== N(6)-adenosine-methyltransferase MT-A70-like (MTA) in Arabidopsis thaliana ==

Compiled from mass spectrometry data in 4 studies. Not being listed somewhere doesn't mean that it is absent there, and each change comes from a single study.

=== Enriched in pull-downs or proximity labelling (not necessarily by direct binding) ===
TRB1-GFP pull-down vs EDS1-GFP background control, in anti-GFP pull-downs from nuclei-enriched extracts of leaves of transgenic Arabidopsis thaliana plants: 2x (n=3)
GBPL3-TurboID-3HA pull-down vs wild-type control pull-down, in streptavidin pull-downs from biotin-treated 7-day-old Arabidopsis thaliana seedlings: quantified only in GBPL3 bait (n=2)
ACINUS-TurboID vs TurboID-YFP control, in streptavidin pull-downs from 10-day-old Arabidopsis thaliana seedlings: 7.1x (n=3)
PININ-TurboID vs TurboID-YFP control, in streptavidin pull-downs from 10-day-old Arabidopsis thaliana seedlings: quantified only in PININ-TurboID (n=3)
SR45-TurboID vs TurboID-YFP control, in streptavidin pull-downs from 10-day-old Arabidopsis thaliana seedlings: 14x (n=3)
RSB-TurboID pull-down vs YFP-TurboID control, in streptavidin pull-downs from biotin-treated Arabidopsis thaliana seedlings expressing TurboID fusions: 5x (n=3)